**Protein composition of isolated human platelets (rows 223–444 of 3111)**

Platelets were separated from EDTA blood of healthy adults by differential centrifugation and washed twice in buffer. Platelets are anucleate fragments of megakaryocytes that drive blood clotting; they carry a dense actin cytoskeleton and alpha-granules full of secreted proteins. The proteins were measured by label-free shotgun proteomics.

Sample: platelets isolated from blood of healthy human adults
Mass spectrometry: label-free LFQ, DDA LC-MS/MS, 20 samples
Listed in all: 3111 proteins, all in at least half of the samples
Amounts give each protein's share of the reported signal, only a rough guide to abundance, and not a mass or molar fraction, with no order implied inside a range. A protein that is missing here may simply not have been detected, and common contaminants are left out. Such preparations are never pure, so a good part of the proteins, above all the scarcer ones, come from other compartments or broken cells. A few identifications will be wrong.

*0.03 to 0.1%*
ACLY
ACO2
ANXA5
APP
ARHGAP18
ARHGAP45
ARHGDIA
ARL6IP5
ARPC3
BCAP31
CASS4
CCL5
CCT3
CCT4
CCT5
CCT6A
CCT8
CLINT1
CLTA
CMTM5
CS
DCTN1
DPYSL2
EEF1A1/EEF1A1P5
EEF1G
EHD1
ENDOD1
ESYT1
F11R
FASN
FHOD1
FKBP1A
FN1
FTH1
GNAQ
GPX1
GRB2
HADHA
HSD17B4
HSPA9
HYOU1
IGHG1
KIF2A
KPNB1
MACF1
MAPRE1
MDH1
MGLL
MYH14
MYLK
NAP1L4
NAPA
NNT
PCBP1
PDIA4
PDIA5
PDLIM5
PGAM1
PGM1
PPIF
PPP1CA
PPP2R1A
PRDX4
PRDX5
PRKAR1A
PRKCSH
PTPN12
PTPRJ
PYGL
RAB14
RAB8A
RAC2
RELCH
SACM1L
SAR1A
SELP
SEPTIN11
SEPTIN2
SKAP2
STK24
STX11
TALDO1
TCP1
TF
TGFB1
TKT
TMEM40
TXN
TYMP
VDAC1
VDAC2
VDAC3
WDR11
WDR44
YARS1
YWHAQ

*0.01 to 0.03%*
ABHD16A
ACTR1A
ADAM10
AK1
AK2
AK3
AKR7A2
ALAD
AMPD2
ANXA11
ANXA7
AP1B1
APOA1
ARF4
ARHGAP6
BTK
CALU
CAMK1
CAND1
CCT7
CD226
CD84
CKAP5
CMPK1
CNDP2
CNST
COPA
COPB1
COPS2
COX4I1
CRKL
DAAM1
DCTN2
DNM2
DUSP3
EEF1D
EIF4A1
EMD
ERP44
ESAM
ESD
FCER1G
FLII
GDI1
GNAZ
GRAP2
GSR
HADH
HLA-B
HLA-C
HPSE
IDH1
IGKC
ITGA2
ITPR1
KALRN
KIF5B
LCP2
LRRFIP1
LRRFIP2
LY6G6F
LYN
MADD
MAN2C1
MANF
MAOB
ME2
MLEC
MPP1
NBEAL2
NHERF1
NPEPPS
OLA1
PACSIN2
PAK2
PCMT1
PDCD10
PDCD6IP
PEBP1
PHB1
PPID
PPM1A
PPP1R12A
PRDX3
PRKACB
PRKCB
PRKCD
PROS1
PSME1
RAB1A
RAB6A
RAD23B
RGS18
RNH1
RPN2
RTN3
S100A6
SEPTIN5
SEPTIN6
SERPINB6
SERPINB9
SERPINE1
SH3BGRL
SH3BGRL2
SLC25A3
SND1
SPTAN1
SRGN
ST13/ST13P5
SULT1A3/SULT1A4
TGFB1I1
TPD52L2
TPP2
TPT1
TST
TTR
TUBA1A
TUFM
UBA7
UBASH3B
UBE2N/UBE2NL
UBE2O
UGGT1
UGP2
VAPA
VIM